== Sus scrofa ECSIT Evolutionarily conserved signaling intermediate in Toll pathway, mitochondrial [A0A5G2R1W8] ==

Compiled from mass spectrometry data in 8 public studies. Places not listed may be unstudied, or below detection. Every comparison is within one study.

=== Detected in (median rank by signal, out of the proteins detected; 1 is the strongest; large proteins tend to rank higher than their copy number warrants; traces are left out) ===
• anterior pituitary cells — rank 840 of 6400 (1 study)
• right ventricle — rank 2100 of 5000 (1 study)
• granulosa cells — rank 1700 of 3100 (1 study)
• left ventricle — rank 2400 of 5000 (1 study)
• left atrium — rank 2600 of 5200 (1 study)
• skeletal muscle — rank 2100 of 3000 (1 study)
• right atrium — rank 2700 of 5200 (1 study)
• longissimus dorsi muscle — rank 3000 of 5100 (1 study)
• pancreatic ductal organoids — rank 4100 of 8300 (1 study)
• liver — rank 3500 of 5600 (1 study)
• pancreas — rank 4000 of 6000 (1 study)

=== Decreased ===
• 6 months vs 0 months old, small-body Lijiang pigs, in longissimus dorsi muscle of small-body Lijiang pigs: quantified only in small 0 mo (n=3)